## sri (Sorcin), Xenopus tropicalis [Q28IQ2]

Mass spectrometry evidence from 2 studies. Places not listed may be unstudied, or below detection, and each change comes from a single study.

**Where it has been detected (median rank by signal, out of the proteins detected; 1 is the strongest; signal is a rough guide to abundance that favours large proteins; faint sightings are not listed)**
• toe tip  no. 270 of 2300 (1 study)
• toe tip with claw  no. 290 of 2100 (1 study)
• back skin  no. 340 of 2100 (1 study)
• embryo  no. 440 of 1900 (1 study)